CHLRE_09g402997v5 (Uncharacterized protein), Chlamydomonas reinhardtii

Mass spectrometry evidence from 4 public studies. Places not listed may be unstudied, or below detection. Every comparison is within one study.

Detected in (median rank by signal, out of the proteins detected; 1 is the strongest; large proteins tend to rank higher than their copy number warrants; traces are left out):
cultured cells	#2800 of 9200 (2 studies, 1600 to 4000)

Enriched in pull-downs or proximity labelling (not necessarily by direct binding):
HA-tagged uL5 pull-down (chloramphenicol) vs untagged control pull-down — anti-HA pull-downs from Chlamydomonas reinhardtii cells — 9.6x (n=3)
uL5c-HA pull-down vs untagged control, both at 25 °C — anti-HA pull-downs of plastid ribosomes (uL5c-HA) from Chlamydomonas reinhardtii CC-1690 cells vs anti-HA pull-downs from Chlamydomonas reinhardtii CC-1690 cells without HA-tagged protein — quantified only in L5-HA 25C (n=3)